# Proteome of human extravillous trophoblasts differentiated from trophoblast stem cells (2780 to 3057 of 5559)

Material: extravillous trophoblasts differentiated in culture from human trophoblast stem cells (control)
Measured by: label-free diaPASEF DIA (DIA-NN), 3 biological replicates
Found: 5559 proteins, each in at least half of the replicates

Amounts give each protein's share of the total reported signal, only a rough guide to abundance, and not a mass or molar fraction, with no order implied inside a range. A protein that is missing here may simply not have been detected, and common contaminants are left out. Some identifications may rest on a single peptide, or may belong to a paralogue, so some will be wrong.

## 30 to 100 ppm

| symbol | name |
| --- | --- |
| ABCB8 | Mitochondrial potassium channel ATP-binding subunit |
| ABCD3 | ATP-binding cassette sub-family D member 3 |
| ACO1 | Cytoplasmic aconitate hydratase |
| ACSL1 | Long-chain-fatty-acid--CoA ligase 1 |
| ADD1 | Alpha-adducin |
| ALDH5A1 | Succinate-semialdehyde dehydrogenase, mitochondrial |
| ALG1 | Chitobiosyldiphosphodolichol beta-mannosyltransferase |
| ALG9 | Alpha-1,2-mannosyltransferase ALG9 |
| ANKFY1 | Rabankyrin-5 |
| APH1A | Gamma-secretase subunit APH-1A |
| APOOL | MICOS complex subunit MIC27 |
| ARFGAP3 | ADP-ribosylation factor GTPase-activating protein 3 |
| ARFGEF2/ARFGEF1 | Brefeldin A-inhibited guanine nucleotide-exchange protein 2 |
| ARID3B | AT-rich interactive domain-containing protein 3B |
| ASCC2 | Activating signal cointegrator 1 complex subunit 2 |
| ATG16L1 | Autophagy-related protein 16-1 |
| ATG3 | Ubiquitin-like-conjugating enzyme ATG3 |
| ATL2 | Atlastin-2 |
| ATP6V1C2 | V-type proton ATPase subunit C 2 |
| ATRAID | All-trans retinoic acid-induced differentiation factor |
| ATXN7L3B | Ataxin-7-like protein 3B |
| BCKDHA | 2-oxoisovalerate dehydrogenase subunit alpha, mitochondrial |
| BPGM | Bisphosphoglycerate mutase |
| C10orf67 | Uncharacterized protein C10orf67, mitochondrial |
| CA12 | Carbonic anhydrase 12 |
| CASK | Peripheral plasma membrane protein CASK |
| CBLB | E3 ubiquitin-protein ligase CBL-B |
| CCDC134 | Coiled-coil domain-containing protein 134 |
| CCDC43 | Coiled-coil domain-containing protein 43 |
| CCR7 | C-C chemokine receptor type 7 |
| CD2BP2 | CD2 antigen cytoplasmic tail-binding protein 2 |
| CD81 | CD81 antigen |
| CDC123 | Translation initiation factor eIF2 assembly protein |
| CDC73 | Parafibromin |
| CDK7 | Cyclin-dependent kinase 7 |
| CDO1 | Cysteine dioxygenase type 1 |
| CHMP3 | Charged multivesicular body protein 3 |
| CHMP4A | Charged multivesicular body protein 4a |
| CLASP2 | CLIP-associating protein 2 |
| CLCC1 | Chloride channel CLIC-like protein 1 |
| CLN3 | Battenin |
| CLPTM1L | Lipid scramblase CLPTM1L |
| CNBP | CCHC-type zinc finger nucleic acid binding protein |
| CNN1 | Calponin-1 |
| CNPY3 | Protein canopy homolog 3 |
| COA7 | Cytochrome c oxidase assembly factor 7 |
| COG4 | Conserved oligomeric Golgi complex subunit 4 |
| COG6 | Conserved oligomeric Golgi complex subunit 6 |
| COG7 | Conserved oligomeric Golgi complex subunit 7 |
| COG8 | Conserved oligomeric Golgi complex subunit 8 |
| COL12A1 | Collagen alpha-1(XII) chain |
| COL21A1 | Collagen alpha-1(XXI) chain |
| COPS7A | COP9 signalosome complex subunit 7a |
| COX17 | Cytochrome c oxidase copper chaperone |
| CSRP2 | Cysteine and glycine-rich protein 2 |
| CSTF2 | Cleavage stimulation factor subunit 2 |
| CTSV | Cathepsin L2 |
| CUTC | Copper homeostasis protein cutC homolog |
| CYP20A1 | Cytochrome P450 20A1 |
| DARS2 | Aspartate--tRNA ligase, mitochondrial |
| DDX27 | Probable ATP-dependent RNA helicase DDX27 |
| DDX50/DDX21 | ATP-dependent RNA helicase DDX50 |
| DENND10/DENND10P1 | DENN domain-containing protein 10 |
| DHDDS | Dehydrodolichyl diphosphate synthase complex subunit DHDDS |
| DHODH | Dihydroorotate dehydrogenase (quinone), mitochondrial |
| DHX30 | ATP-dependent RNA helicase DHX30 |
| DHX32 | Putative pre-mRNA-splicing factor ATP-dependent RNA helicase DHX32 |
| DNAJA3 | DnaJ homolog subfamily A member 3, mitochondrial |
| DNAJC1 | DnaJ homolog subfamily C member 1 |
| DNMT1 | DNA (cytosine-5)-methyltransferase 1 |
| DOCK1 | Dedicator of cytokinesis protein 1 |
| EEFSEC | Selenocysteine-specific elongation factor |
| EIF2AK4 | eIF-2-alpha kinase GCN2 |
| EIF2B2 | Translation initiation factor eIF2B subunit beta |
| ELAC2 | Zinc phosphodiesterase ELAC protein 2 |
| ELP1 | Elongator complex protein 1 |
| ENOPH1 | Enolase-phosphatase E1 |
| ERAP1 | Endoplasmic reticulum aminopeptidase 1 |
| ERC2/ERC1 | ERC protein 2 |
| ETFA | Electron transfer flavoprotein subunit alpha, mitochondrial |
| ETFB | Electron transfer flavoprotein subunit beta |
| ETFDH | Electron transfer flavoprotein-ubiquinone oxidoreductase, mitochondrial |
| FADS1 | Acyl-CoA (8-3)-desaturase |
| FAF1 | FAS-associated factor 1 |
| FAM184A | Protein FAM184A |
| FAM83H | Protein FAM83H |
| FAR2 | Fatty acyl-CoA reductase 2 |
| FBLIM1 | Filamin-binding LIM protein 1 |
| FBN1/FBN2 | Fibrillin-1 |
| FKBP9 | Peptidyl-prolyl cis-trans isomerase FKBP9 |
| FLOT1 | Flotillin-1 |
| FMR1 | Fragile X messenger ribonucleoprotein 1 |
| FSTL3 | Follistatin-related protein 3 |
| FTH1 | Ferritin heavy chain |
| FUCA2 | Plasma alpha-L-fucosidase |
| FUNDC2 | FUN14 domain-containing protein 2 |
| FURIN | Furin |
| FUT8 | Alpha-(1,6)-fucosyltransferase |
| GATD3 | Glutamine amidotransferase-like class 1 domain-containing protein 3, mitochondrial |
| GCLC | Glutamate--cysteine ligase catalytic subunit |
| GJA5 | Gap junction alpha-5 protein |
| GLYR1 | Cytokine-like nuclear factor N-PAC |
| GOLGA3 | Golgin subfamily A member 3 |
| GPD2 | Glycerol-3-phosphate dehydrogenase, mitochondrial |
| GPR108 | Protein GPR108 |
| GPT2 | Alanine aminotransferase 2 |
| GRN | Progranulin |
| GTF2F1 | General transcription factor IIF subunit 1 |
| GTPBP10 | GTP-binding protein 10 |
| HACD2 | Very-long-chain (3R)-3-hydroxyacyl-CoA dehydratase 2 |
| HARS2 | Histidine--tRNA ligase, mitochondrial |
| HEATR1 | HEAT repeat-containing protein 1 |
| HINT2 | Adenosine 5'-monophosphoramidase HINT2 |
| HLA-A | HLA class I histocompatibility antigen, A alpha chain |
| HOOK3 | Protein Hook homolog 3 |
| HPDL | 4-hydroxyphenylpyruvate dioxygenase-like protein |
| HPRT1 | Hypoxanthine-guanine phosphoribosyltransferase |
| HS1BP3 | HCLS1-binding protein 3 |
| HSD17B11 | Estradiol 17-beta-dehydrogenase 11 |
| HTATSF1 | 17S U2 SnRNP complex component HTATSF1 |
| IAH1 | Isoamyl acetate-hydrolyzing esterase 1 homolog |
| ITPK1 | Inositol-tetrakisphosphate 1-kinase |
| KGD4 | Alpha-ketoglutarate dehydrogenase component 4 |
| KIFBP | KIF-binding protein |
| KSR1 | Kinase suppressor of Ras 1 |
| L1TD1 | LINE-1 type transposase domain-containing protein 1 |
| LANCL1 | Glutathione S-transferase LANCL1 |
| LARP4 | La-related protein 4 |
| LIG1 | DNA ligase 1 |
| LIN28A | Protein lin-28 homolog A |
| LMAN2L | VIP36-like protein |
| LPCAT1 | Lysophosphatidylcholine acyltransferase 1 |
| LRRC15 | Leucine-rich repeat-containing protein 15 |
| LSG1 | Large subunit GTPase 1 homolog |
| LSR | Lipolysis-stimulated lipoprotein receptor |
| LUZP1 | Leucine zipper protein 1 |
| LY6G6C | Lymphocyte antigen 6 complex locus protein G6c |
| LYZ | Lysozyme C |
| MAP2K7 | Dual specificity mitogen-activated protein kinase kinase 7 |
| MAP4K4/MINK1/TNIK | Mitogen-activated protein kinase kinase kinase kinase 4 |
| MAP7 | Ensconsin |
| ME2 | NAD-dependent malic enzyme, mitochondrial |
| MECR | Enoyl-[acyl-carrier-protein] reductase, mitochondrial |
| MGAT4A | Alpha-1,3-mannosyl-glycoprotein 4-beta-N-acetylglucosaminyltransferase A |
| MICAL1 | [F-actin]-monooxygenase MICAL1 |
| MMUT | Methylmalonyl-CoA mutase, mitochondrial |
| MOB2 | MOB kinase activator 2 |
| MON2 | Protein MON2 homolog |
| MRE11 | Double-strand break repair protein MRE11 |
| MRPL14 | Large ribosomal subunit protein uL14m |
| MRPL15 | Large ribosomal subunit protein uL15m |
| MRPL4 | Large ribosomal subunit protein uL4m |
| MRRF | Ribosome-recycling factor, mitochondrial |
| MSH6 | DNA mismatch repair protein Msh6 |
| MTHFD2 | Bifunctional methylenetetrahydrofolate dehydrogenase/cyclohydrolase, mitochondrial |
| MYO18A | Unconventional myosin-XVIIIa |
| MYO1E | Unconventional myosin-Ie |
| MYO9B | Unconventional myosin-IXb |
| NADSYN1 | Glutamine-dependent NAD(+) synthetase |
| NDUFA11 | NADH dehydrogenase [ubiquinone] 1 alpha subcomplex subunit 11 |
| NDUFB5 | NADH dehydrogenase [ubiquinone] 1 beta subcomplex subunit 5, mitochondrial |
| NEK9 | Serine/threonine-protein kinase Nek9 |
| NF1 | Neurofibromin |
| NPM3 | Nucleoplasmin-3 |
| NUDT4/NUDT4B | Diphosphoinositol polyphosphate phosphohydrolase 2 |
| NUP62 | Nuclear pore glycoprotein p62 |
| NXF1 | Nuclear RNA export factor 1 |
| OPLAH | 5-oxoprolinase |
| OSBPL11 | Oxysterol-binding protein-related protein 11 |
| OSBPL9 | Oxysterol-binding protein-related protein 9 |
| OTULIN | Ubiquitin thioesterase otulin |
| OXCT1 | Succinyl-CoA:3-ketoacid coenzyme A transferase 1, mitochondrial |
| PALM3 | Paralemmin-3 |
| PDLIM2 | PDZ and LIM domain protein 2 |
| PDLIM7 | PDZ and LIM domain protein 7 |
| PDS5A | Sister chromatid cohesion protein PDS5 homolog A |
| PEDS1 | Plasmanylethanolamine desaturase 1 |
| PFKFB4 | 6-phosphofructo-2-kinase/fructose-2,6-bisphosphatase 4 |
| PITHD1 | PITH domain-containing protein 1 |
| POLR2A | DNA-directed RNA polymerase II subunit RPB1 |
| PPP1R21 | Protein phosphatase 1 regulatory subunit 21 |
| PPP2R5B/PPP2R5E | Serine/threonine-protein phosphatase 2A 56 kDa regulatory subunit beta isoform |
| PRPF3 | U4/U6 small nuclear ribonucleoprotein Prp3 |
| PRPS1 | Ribose-phosphate pyrophosphokinase 1 |
| PRPSAP2 | Phosphoribosyl pyrophosphate synthase-associated protein 2 |
| PSMF1 | Proteasome inhibitor PI31 subunit |
| PSMG4 | Proteasome assembly chaperone 4 |
| PSTPIP2 | Proline-serine-threonine phosphatase-interacting protein 2 |
| PTER | N-acetyltaurine hydrolase |
| PTGES2 | Prostaglandin E synthase 2 |
| PTPN21 | Tyrosine-protein phosphatase non-receptor type 21 |
| PTPN6 | Tyrosine-protein phosphatase non-receptor type 6 |
| PTS | 6-pyruvoyl tetrahydrobiopterin synthase |
| PURB | Transcriptional regulator protein Pur-beta |
| PUS7 | Pseudouridylate synthase 7 homolog |
| PVR | Poliovirus receptor |
| RAB12 | Ras-related protein Rab-12 |
| RAB3GAP1 | Rab3 GTPase-activating protein catalytic subunit |
| RAB4A | Ras-related protein Rab-4A |
| RABGAP1 | Rab GTPase-activating protein 1 |
| RABL6 | Rab-like protein 6 |
| RAMAC/RAMACL | RNA guanine-N7 methyltransferase activating subunit |
| RBBP5 | Retinoblastoma-binding protein 5 |
| RBM10 | RNA-binding protein 10 |
| RBM24/RBM38 | RNA-binding protein 24 |
| RBM4 | RNA-binding protein 4 |
| RBM7 | RNA-binding protein 7 |
| RCOR1 | REST corepressor 1 |
| RCOR3/RCOR1 | REST corepressor 3 |
| RDH14 | Retinol dehydrogenase 14 |
| RFC4 | Replication factor C subunit 4 |
| RIPK2 | Receptor-interacting serine/threonine-protein kinase 2 |
| ROCK1 | Rho-associated protein kinase 1 |
| RPL26L1 | Ribosomal protein uL24-like |
| RPS6KA1 | Ribosomal protein S6 kinase alpha-1 |
| RRP9 | U3 small nucleolar RNA-interacting protein 2 |
| RUSF1 | RUS family member 1 |
| SAMM50 | Sorting and assembly machinery component 50 homolog |
| SART1 | U4/U6.U5 tri-snRNP-associated protein 1 |
| SCYL2 | SCY1-like protein 2 |
| SF3B6 | Splicing factor 3B subunit 6 |
| SIGMAR1 | Sigma non-opioid intracellular receptor 1 |
| SLC12A5/SLC12A6/SLC12A4 | Solute carrier family 12 member 5 |
| SLC1A5 | Neutral amino acid transporter B(0) |
| SLC35C1 | GDP-fucose transporter 1 |
| SLC6A6 | Sodium- and chloride-dependent taurine transporter |
| SMARCE1 | SWI/SNF-related matrix-associated actin-dependent regulator of chromatin subfamily E member 1 |
| SMC2 | Structural maintenance of chromosomes protein 2 |
| SMIM20 | Small integral membrane protein 20 |
| SNF8 | Vacuolar-sorting protein SNF8 |
| SNW1 | SNW domain-containing protein 1 |
| SORBS3 | Vinexin |
| SPR | Sepiapterin reductase |
| SRC | Proto-oncogene tyrosine-protein kinase Src |
| STK25/STK26/STK24 | Serine/threonine-protein kinase 25 |
| STUB1 | E3 ubiquitin-protein ligase CHIP |
| SUPT6H | Transcription elongation factor SPT6 |
| SYMPK | Symplekin |
| SYNJ1 | Synaptojanin-1 |
| SYNPO | Synaptopodin |
| SYS1 | Protein SYS1 homolog |
| SYT10 | Synaptotagmin-10 |
| TAOK1/TAOK3 | Serine/threonine-protein kinase TAO1 |
| TATDN1 | Deoxyribonuclease TATDN1 |
| TBC1D15 | TBC1 domain family member 15 |
| TBC1D17 | TBC1 domain family member 17 |
| TBL2 | Transducin beta-like protein 2 |
| TFAP2C | Transcription factor AP-2 gamma |
| THEM5 | Acyl-coenzyme A thioesterase THEM5 |
| TMED3 | Transmembrane emp24 domain-containing protein 3 |
| TMEM167B | Protein kish-B |
| TMEM63B | Mechanosensitive cation channel TMEM63B |
| TMTC3 | Protein O-mannosyl-transferase TMTC3 |
| TNPO3 | Transportin-3 |
| TOMM22 | Mitochondrial import receptor subunit TOM22 homolog |
| TOR1AIP1 | Torsin-1A-interacting protein 1 |
| TPK1 | Thiamine pyrophosphokinase 1 |
| TRAM2 | Translocating chain-associated membrane protein 2 |
| TRIR | Telomerase RNA component interacting RNase |
| TSNAX | Translin-associated protein X |
| TST | Thiosulfate sulfurtransferase |
| TTC38 | Tetratricopeptide repeat protein 38 |
| TTC9C | Tetratricopeptide repeat protein 9C |
| UBE2A | Ubiquitin-conjugating enzyme E2 A |
| UBE2G1 | Ubiquitin-conjugating enzyme E2 G1 |
| UBE2R2 | Ubiquitin-conjugating enzyme E2 R2 |
| USP4/USP15 | Ubiquitin carboxyl-terminal hydrolase 4 |
| USP47 | Ubiquitin carboxyl-terminal hydrolase 47 |
| VGLL1 | Transcription cofactor vestigial-like protein 1 |
| VIM | Vimentin |
| VPS16 | Vacuolar protein sorting-associated protein 16 homolog |
| VPS18 | Vacuolar protein sorting-associated protein 18 homolog |
| VPS33B | Vacuolar protein sorting-associated protein 33B |
| VRK1 | Serine/threonine-protein kinase VRK1 |
| WBP2 | WW domain-binding protein 2 |
| WNK1 | Serine/threonine-protein kinase WNK1 |
| ZBTB10 | Zinc finger and BTB domain-containing protein 10 |
| ZFAND6 | AN1-type zinc finger protein 6 |